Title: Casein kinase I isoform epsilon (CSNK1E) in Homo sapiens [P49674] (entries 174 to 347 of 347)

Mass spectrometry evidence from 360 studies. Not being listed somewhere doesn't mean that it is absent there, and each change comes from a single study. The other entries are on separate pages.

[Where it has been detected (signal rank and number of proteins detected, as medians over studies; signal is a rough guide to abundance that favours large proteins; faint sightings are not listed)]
- PEO1 cells [#3700 of 6300 (1 study)]
- A-498 cells [#4100 of 7400 (1 study)]
- dermal fibroblasts [#3600 of 5900 (3 studies, 3100 to 5800)]
- 22Rv1 cells [#3900 of 6600 (2 studies, 2900 to 4900)]
- SW480 cells [#4500 of 8800 (2 studies, 3100 to 5900)]
- MOLT-4 cells [#3800 of 6100 (1 study)]
- A549 cells [#4200 of 7700 (6 studies, 3200 to 5100)]
- AC16 cells [#3900 of 6500 (2 studies, 3500 to 4300)]
- telencephalic organoids [#3700 of 5900 (1 study)]
- Hs 578T cells [#3700 of 5800 (1 study)]
- KM12 cells [#4000 of 6700 (1 study)]
- patient-derived tumoroids [#4000 of 6600 (1 study)]
- MDA-MB-231-LM2 cells [#3700 of 5600 (1 study)]
- granulosa cells [#3800 of 5700 (1 study)]
- LM3 cells [#3600 of 5300 (1 study)]
- U2OS cells [#4400 of 8000 (5 studies, 3800 to 4800)]
- iPSC-derived macrophages [#4800 of 9100 (1 study)]
- BT-20 cells [#4500 of 8100 (1 study)]
- A375R cells [#3800 of 5600 (1 study)]
- skin tumor [#4100 of 6500 (1 study)]
- iPSC-derived neural cells [#4700 of 8300 (1 study)]
- jejunal enteroids [#4200 of 6700 (1 study)]
- HMC3 cells [#4600 of 8100 (2 studies, 3800 to 5400)]
- DKFZ-BT66 cells [#3900 of 5700 (1 study)]
- MD55A3 cells [#4500 of 7700 (1 study)]
- SK-MEL-147 cells [#4700 of 8000 (1 study)]
- 1321N1 cells [#5500 of 11000 (1 study)]
- double-positive cells [#4000 of 5800 (1 study)]
- HaCaT cells (Homo sapiens with Human alphaherpesvirus 1) [#4000 of 5800 (1 study)]
- iPSC-derived astrocytes [#4400 of 6900 (2 studies, 4000 to 4900)]
- hESC-derived organoids [#4500 of 7200 (1 study)]
- iPSC-derived neuronal cells [#4700 of 7600 (1 study)]
- 293T cells [#4800 of 7600 (1 study)]
- 293T cells (Homo sapiens with Severe acute respiratory syndrome coronavirus 2) [#4800 of 7600 (1 study)]
- PSN1 cells [#5200 of 8900 (1 study)]
- Huh7 cells [#5500 of 9800 (3 studies, 5000 to 5700)]
- foreskin fibroblasts [#4800 of 7200 (1 study)]
- MDA-MB-468 cells [#5900 of 11000 (1 study)]
- head and neck squamous cell carcinoma tumor [#5500 of 9200 (1 study)]
- SNU-C5 cells [#5100 of 8000 (1 study)]
- SNU-C5 cells (Homo sapiens with Escherichia coli) [#5500 of 9100 (1 study)]
- fibroblasts (Homo sapiens with Murine respirovirus) [#4900 of 7300 (1 study)]
- NCI-H929 cells [#5300 of 8500 (1 study)]
- fibroblasts [#5000 of 7300 (1 study)]
- PANC-1 cells [#5400 of 8600 (1 study)]
- LS180 cells [#6800 of 11000 (1 study)]

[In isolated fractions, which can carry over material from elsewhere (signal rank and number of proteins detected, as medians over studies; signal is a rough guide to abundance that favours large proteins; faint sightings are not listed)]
- culture medium, virions (Mason-Pfizer monkey virus with Homo sapiens) [#36 of 140 (1 study)]
- HEK293T cells, lysosomes [#630 of 2600 (1 study)]
- HEK293T cells, extracellular vesicles [#1200 of 4200 (1 study)]
- HEK293T cells, microsomes [#1500 of 5600 (1 study)]

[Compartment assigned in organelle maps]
- nucleus [U2OS cells, Flp-In 293 cells]
- centrosome [HEK293 cells]

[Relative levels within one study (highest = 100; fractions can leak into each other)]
- HCC1569 cells 100, SK-BR-3 cells 91, BT-549 cells 87, HCC1187 cells 77, down to HCC1954 cells 38
- HCC1419 cells 100, SUM149PT cells 80, MDA-MB-157 cells 59, BT-20 cells 58, down to HCC38 cells 28
- SUM185PE cells 100, BT-549 cells 76, HCC1599 cells 68, MDA-MB-453 cells 67, down to MDA-MB-468 cells 43
- induced pluripotent stem cells 100, embryoid bodies 91, foreskin fibroblasts 45
- SK-MEL-3 cells 100, G-361 cells 87, SH-4 cells 46, SK-MEL-1 cells 45, down to RPMI-7951 cells 28
- HEK293T cells 100, Jurkat cells 47, CAL-33 cells 35, SK-N-AS cells 16
- HEK293T cells 100, HCT116 cells 74, U2OS cells 63, RPE1 cells 50
- fractions of neural stem cells: nucleus 100, whole 47, cytosol 40
- fractions of HEK293T cells: whole 100, microsomes 100, REEP5-positive ER membrane vesicles 47
- fractions of HEK293T cells: whole 100, microsomes 90, SEC61b-positive ER membrane vesicles 37

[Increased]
- cortical organoids (IDMA medium) vs undifferentiated iPSCs [10-week cortical organoids differentiated from human induced pluripotent stem cells vs human induced pluripotent stem cells (UCLiOO017-A-1 line)]: 1.8-fold (n=3)
- CB039 (24 h) vs DMSO [human HCT-116 colon cancer cells]: 1.6-fold (n=4)
- indisulam (24 h) vs DMSO [human HCT116 cells]: 1.7-fold (n=6)
- Httex1 72Q-GFP vs GFP alone [urea-soluble insoluble fraction of human HEK293 cells transfected with huntingtin exon 1 constructs]: 2-fold (n=3)
- MG132 vs untreated, in wild type [mitochondria isolated from human HEK293 cells]: 1.9-fold (n=3)
- MG132 vs DMSO in cysteine-free medium [human HEK293T cells]: 1.5-fold (n=4)
- MLN4924 vs DMSO in cysteine-free medium [human HEK293T cells]: 1.6-fold (n=4)
- MG132 (from 2 h after infection) vs no MG132, in vaccinia virus infection at 12 h [human HFFF-TERT fibroblasts]: 1.6-fold (n=3)
- Ngn2-induced neurons (18 days) vs hiPSCs [human hiPSC-derived Ngn2-induced neurons vs human hiPSCs]: 2.9-fold (n=2)
- 9 days of differentiation vs undifferentiated iPSCs [human iPSC-derived NGN2-induced glial-free excitatory neurons (igNeurons) differentiated from iPSCs]: 1.8-fold (n=3)
- day 7 of neuronal induction vs undifferentiated iPSCs [human iPSC-derived cells carrying doxycycline-inducible NGN2, cultured feeder-free]: 2-fold (n=3)
- day 14 of neuronal induction vs undifferentiated iPSCs [human iPSC-derived cells carrying doxycycline-inducible NGN2, cultured feeder-free]: 2.1-fold (n=3)
- iPSC 201B7 vs parental dermal fibroblasts [human induced pluripotent stem cells 201B7 vs human dermal fibroblasts HDF1388 in culture]: 2.8-fold (n=3)
- day 7 of neuronal differentiation vs undifferentiated iPSCs [human KOLF2.1J iPSCs differentiated into neurons in culture]: 2.2-fold (n=5)
- day 10 of neuronal differentiation vs undifferentiated iPSCs [human KOLF2.1J iPSCs differentiated into neurons in culture]: 2.6-fold (n=5)
- day 14 of neuronal differentiation vs undifferentiated iPSCs [human KOLF2.1J iPSCs differentiated into neurons in culture]: 2.7-fold (n=5)
- day 21 of neuronal differentiation vs undifferentiated iPSCs [human KOLF2.1J iPSCs differentiated into neurons in culture]: 2.3-fold (n=5)
- day 28 of neuronal differentiation vs undifferentiated iPSCs [human KOLF2.1J iPSCs differentiated into neurons in culture]: 2.1-fold (n=5)
- day 5 vs day 0 of doxycycline-induced NGN3 differentiation [human NGN3-inducible iPSC-derived neurons (NGN3m line) differentiated in culture]: quantified only in Day 5 (n=3)
- day 4 of differentiation vs day 0 iPSCs [human Ff-I01 iPSCs differentiated into hepatocyte-like cells in 2D culture]: 1.3-fold (n=2)
- NEDD4 siRNA knockdown vs control siRNA [human MDA-MB-231 breast cancer cells]: 1.3-fold (n=3)
- day 18 vs day 0 of neuronal induction, 3D culture [human ReNcell neural stem cells differentiated into neurons]: 1.4-fold (n=2)
- 12 h after enzymatic dissociation vs undissociated monolayer [human induced pluripotent stem cell-derived retinal pigment epithelium monolayers]: 1.3-fold (n=3)
- differentiated vs undifferentiated, wild type [human SH-SY5Y neuroblastoma cells]: 1.7-fold (n=3)

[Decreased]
- CR-1-31-B (10 nM, 36 h) vs DMSO [BRAF-inhibitor-resistant human A375R melanoma cells selected with PLX4032]: 2.3-fold (n=4)
- prototypic OROV BeAn infection vs mock [brain organoids derived from human induced pluripotent stem cells]: 2.3-fold (n=3)
- novel reassortant OROV infection vs mock [brain organoids derived from human induced pluripotent stem cells]: 2.3-fold (n=3)
- MRPS27 knockout vs wild type [human HEK293 cells]: 2.2-fold (n=4)
- MRPS31 knockout vs wild type [human HEK293 cells]: 2.4-fold (n=4)
- BI03058451 (1 µM, 24 h) vs DMSO [human HEK293 cells]: 1.8-fold (n=3)
- cycloheximide (100 µg/ml, 24 h) vs DMSO [human HEK293 cells]: 1.7-fold (n=3)
- CC-885 (1 µM, 24 h) vs DMSO [human HEK293 cells]: 1.7-fold (n=3)
- DMAC1 knockout vs wild type [human HEK293T cells]: 1.6-fold (n=3)
- MVA infection (18 h) vs mock-infected [human HFFF-TERT telomerase-immortalised foreskin fibroblasts]: 1.4-fold (n=2)
- MVA infection with cytosine arabinoside (18 h) vs mock-infected [human HFFF-TERT telomerase-immortalised foreskin fibroblasts]: 1.5-fold (n=2)
- venetoclax-azacitidine resistant subline vs parental [human HL-60 acute myeloid leukemia cells]: 1.9-fold (n=4)
- narciclasine (24 h) vs DMSO [human HMC3 microglial cells]: 2.4-fold (n=3)
- Torin2 (24 h) vs DMSO [human HMC3 microglial cells]: 3.9-fold (n=3)
- DMAG-17 (3 days) vs untreated [proliferative early-passage human IMR90 lung fibroblasts]: 1.6-fold (n=3)
- day 1 vs day 0 of neuronal differentiation [H9 human embryonic stem cells differentiating into induced neurons by NGN2 induction]: 1.6-fold (n=2)
- day 2 vs day 0 of neuronal differentiation [H9 human embryonic stem cells differentiating into induced neurons by NGN2 induction]: 1.3-fold (n=2)
- day 4 vs day 0 of neuronal differentiation [H9 human embryonic stem cells differentiating into induced neurons by NGN2 induction]: 1.4-fold (n=2)
- day 8 vs day 0 of neuronal differentiation [H9 human embryonic stem cells differentiating into induced neurons by NGN2 induction]: 1.4-fold (n=2)
- HSV-1 (MOI 0.1, 5 days) vs mock infection [human iPSC-derived (KOLF2.1J) neurons differentiated for 21 days]: 1.6-fold (n=3)
- basal-out suspension culture vs Matrigel culture, both in differentiation medium for 6 days [human jejunal enteroids derived from adult stem cells]: 4.6-fold (n=4)
- apical-out suspension culture vs Matrigel culture, both in differentiation medium for 6 days [human jejunal enteroids derived from adult stem cells]: quantified only in Matrigel enteroids (n=4)
- chronic BRAF-inhibitor resistant vs parental, both DMSO-treated [human K029A melanoma cells]: 1.6-fold (n=3)
- CDS2 knockout vs control sgRNA [human K562 leukemia cells]: 1.6-fold (n=4)
- compound T (48 h) vs DMSO [human LNCaP cells]: 2-fold (n=3)
- STARD7 shRNA knockdown vs control shRNA [human MCF7 breast cancer cells]: 3-fold (n=3)
- radioresistant vs parental (radiosensitive) [human MDA-MB-231 triple-negative breast cancer cells]: 3.1-fold (n=3)
- dexamethasone plus spironolactone 10 µM vs solvent control [human MM1.S multiple myeloma cells]: 1.9-fold (n=4)
- day 59 duct-like organoids vs day 13 pancreatic progenitors [pancreatic cells differentiated in vitro from human embryonic stem cell line HUES8]: 2.1-fold (n=3)
- compound T (48 h) vs DMSO [human PC3 cells]: 1.5-fold (n=3)
- 40 nM bis-HTE-dd-cGAMP for 18 h vs untreated [human THP-1 monocytic cells]: 1.9-fold (n=4)
- MVA infection (12 h) vs mock-infected (12 h) [PMA-differentiated human THP-1 macrophages]: 1.5-fold (n=2)
- MVA infection with cytosine arabinoside (12 h) vs mock-infected (12 h) [PMA-differentiated human THP-1 macrophages]: 1.6-fold (n=2)
- DON vs untreated [human U937 promonocytic cells]: 1.7-fold (n=3)
- DON plus prostratin vs untreated [human U937 promonocytic cells]: 1.9-fold (n=3)
- TBXT-inhibiting DARPin D4 vs control DARPin E3_5, both with IGFBP3 knockout [human UM-Chor1 chordoma cells expressing Cas9]: 1.8-fold (n=3)

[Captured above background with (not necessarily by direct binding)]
- ARNTL pull-down vs IgG, enzalutamide-resistant 42D cells [RIME pull-downs from human 42D enzalutamide-resistant prostate cancer cells]: quantified only in ARNTL 42D (n=4)
- 3xFLAG-AMBRA1 pull-down vs 3xFLAG alone, both with pevonedistat [anti-FLAG pull-downs from human BT-16 atypical teratoid rhabdoid tumor cells]: 2.8-fold (n=5)
- 3xFLAG-AMBRA1 pull-down vs 3xFLAG alone [anti-FLAG pull-downs from human CHLA-266 atypical teratoid rhabdoid tumor cells]: 2.6-fold (n=5)
- 3xFLAG-AMBRA1 pull-down vs 3xFLAG alone, both with pevonedistat [anti-FLAG pull-downs from human CHLA-266 atypical teratoid rhabdoid tumor cells]: 3.3-fold (n=5)
- LNA phosphorothioate SSO pull-down vs beads alone [streptavidin bead pull-downs from lysates of differentiated human KM571 muscle cells]: quantified only in LNA SSO (n=3)
- 2'MOE phosphorothioate SSO pull-down vs beads alone [streptavidin bead pull-downs from lysates of differentiated human KM571 muscle cells]: quantified only in 2'MOE SSO (n=3)
- tcDNA TSB-C1 pull-down vs beads alone [streptavidin bead pull-downs from lysates of differentiated human KM571 muscle cells]: quantified only in tcDNA TSB-C1 (n=3)
- tcDNA TSB-T3 pull-down vs beads alone [streptavidin bead pull-downs from lysates of differentiated human KM571 muscle cells]: quantified only in tcDNA TSB-T3 (n=3)
- PIH1D1 BioID vs EGFP BioID, with FBS [streptavidin pull-downs of BioID-labelled proteins from human Flp-In T-REx 293 cells]: 2.6-fold (n=3)
- UXT BioID vs EGFP BioID, with FBS [streptavidin pull-downs of BioID-labelled proteins from human Flp-In T-REx 293 cells]: 3-fold (n=3)
- wild-type FUBI-eS30-StHA pull-down vs HASt-GFP pull-down [StrepTactin pull-downs from human HEK293 Flp-In T-REx cells]: quantified only in FUBI-eS30 WT (n=3)
- G73,74A FUBI-eS30-StHA pull-down vs HASt-GFP pull-down [StrepTactin pull-downs from human HEK293 Flp-In T-REx cells]: quantified only in G73,74A mutant (n=3)
- G74V FUBI-eS30-StHA pull-down vs HASt-GFP pull-down [StrepTactin pull-downs from human HEK293 Flp-In T-REx cells]: quantified only in G74V mutant (n=3)
- SH-SZT2 pull-down (starved) vs SH-GFP pull-down [anti-Strep pull-downs from human HEK293 Flp-In T-REx cells inducibly expressing SH-tagged bait]: quantified only in SZT2 starved (n=6)
- eGFP-FAN1 pull-down vs parental cells without GFP-FAN1 [GFP-Trap pull-downs from nuclear-enriched extracts of human HEK293 Flp-In T-REx cells]: 3.5-fold (n=4)
- FLAG-SCRIB pull-down vs control pull-down [anti-FLAG pull-downs from human HEK293T cells]: quantified only in SCRIB bait (n=9)
- N-terminal BirA-PAX3-FOXO1 proximity labelling vs BirA alone [streptavidin pull-downs of biotinylated proteins from human HEK293T cells]: 6.1-fold (n=4)
- FLAG-GABARAPL1 pull-down vs control [anti-FLAG pull-downs from human HEK293T cells]: quantified only in GABARAPL1 WT (n=2)
- BioID-Myc-EYA4 pull-down vs BioID-Myc alone [streptavidin pull-downs of biotinylated proteins from human HEK293T cells expressing BioID-Myc constructs]: 18-fold (n=4)
- FLAG-TMEM106B K3A/K14A pull-down vs negative control [anti-FLAG pull-downs from human HEK293T cells transiently transfected with 3xFLAG-TMEM106B]: 2.2-fold (n=3)
- PRICKLE2 miniTurboID vs miniTurboID alone [streptavidin pull-downs of biotinylated proteins from human HEK293 T-REx cells expressing miniTurboID-V5]: 3.4-fold (n=5)
- STAT1-TurboID vs TurboID-GFP, no IFN-α2 [streptavidin pull-downs of biotinylated proteins from human MRC-5/hTERT lung fibroblasts expressing TurboID fusions]: quantified only in STAT1 0 min (n=3)
- V5-CT45 pull-down vs V5 alone [anti-V5 pull-downs from human OVCAR5 ovarian cancer cells]: quantified only in OVCAR5 V5-CT45 (n=3)

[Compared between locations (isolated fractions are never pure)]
- fibroblasts vs iPSCs [Homo sapiens]: 2.1-fold lower (n=3)
- foreskin fibroblasts vs H9 embryonic stem cells [Homo sapiens]: 1.4-fold lower (n=3)
- nuclear vs cytoplasmic fraction, mock-infected [Homo sapiens foreskin fibroblasts]: 1.8-fold higher (n=3)
- nuclear fraction vs cytoplasmic fraction [Homo sapiens HEK293F cells]: 1.6-fold higher (n=4)
- nucleus vs whole cell input [human neural stem cells]: 2.1-fold higher (n=4)
- nucleus vs cytosol [human neural stem cells]: 2.4-fold higher (n=4)
- ductal organoids vs exocrine tissue [Homo sapiens]: quantified only in Ductal organoids (n=2)

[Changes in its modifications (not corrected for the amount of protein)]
- S323 phosphorylation (P49674): bFGF (50 ng/ml, 5 min) vs PBS, both with DMSO pretreatment [human D425 medulloblastoma cells]: 1.5-fold lower (n=3)
- S323 phosphorylation (P49674): bFGF (50 ng/ml, 5 min) vs PBS, both with C7 pretreatment [human D425 medulloblastoma cells]: 1.6-fold lower (n=2)
- S343 phosphorylation (P49674): 10% serum (10 min) vs untreated [human MIA PaCa-2 cells]: 45-fold higher (n=4)
- S343 phosphorylation (P49674): 10% serum (10 min) vs untreated [human ML-1 cells]: 2.1-fold higher (n=4)
- S363 phosphorylation (P49674): CT45 siRNA vs control siRNA, untreated [human 59M ovarian cancer cells]: 2-fold lower (n=4)
- S363 phosphorylation (P49674): CT45 siRNA vs control siRNA, carboplatin [human 59M ovarian cancer cells]: quantified only in siCtrl carboplatin (n=4)
- S363 phosphorylation (P49674): cisplatin for 24 h vs untreated, V5 control cells [human OVCAR5 ovarian cancer cells]: 1.5-fold lower (n=4)
- S363 phosphorylation (P49674): vvDD-IL2 vaccinia virus infection vs mock [human PANC-1 pancreatic carcinoma cells]: 1.5-fold lower (n=4)
- S363 phosphorylation (P49674): USP7 inhibitor (2 h) vs untreated [human retinal pigment epithelial cells]: 1.4-fold lower (n=3)
- S363 phosphorylation (P49674): USP7 inhibitor (4 h) vs untreated [human retinal pigment epithelial cells]: 1.4-fold lower (n=2)
- S389 phosphorylation (P49674): 10% serum (10 min) vs untreated [human DLD-1 cells]: 2.8-fold lower (n=4)
- S389 phosphorylation (P49674): 10% serum (10 min) vs untreated [human HaCaT cells]: 2.2-fold lower (n=4)
- S389 phosphorylation (P49674): activation for 18 h vs unstimulated [human Jurkat T cells]: 1.7-fold lower (n=3)
- S389 phosphorylation (P49674): cisplatin for 24 h vs untreated, V5 control cells [human OVCAR5 ovarian cancer cells]: 1.8-fold lower (n=4)
- S389 phosphorylation (P49674): cisplatin for 24 h vs untreated, V5-CT45 cells [human OVCAR5 ovarian cancer cells]: 2-fold lower (n=4)
- S389 phosphorylation (P49674): DYRK1A(WT)-SFB overexpression vs parental [human RPE-1 retinal pigment epithelial cells]: 1.8-fold lower (n=4)
- S389 phosphorylation (P49674): kinase-dead DYRK1A(K188R)-SFB vs wild-type DYRK1A-SFB overexpression [human RPE-1 retinal pigment epithelial cells]: 1.6-fold higher (n=4)
- S389 phosphorylation (P49674): 4 days vs 0 min of differentiation [human pluripotent stem cells differentiating into cerebral organoids]: 1.3-fold higher (n=4)
- S389 phosphorylation (P49674): 8 days vs 0 min of differentiation [human pluripotent stem cells differentiating into cerebral organoids]: 1.6-fold higher (n=4)
- S405 phosphorylation (P49674): additional 10% serum (10 min) vs untreated [human SU-DHL-4 cells]: 14-fold higher (n=4)
- S405 and/or S408 phosphorylation (P49674): USP7 inhibitor (4 h) vs untreated [human retinal pigment epithelial cells]: 1.9-fold higher (n=2)
- S405 and/or S408 phosphorylation (P49674): okadaic acid vs untreated [human retinal pigment epithelial cells]: 7-fold higher (n=3)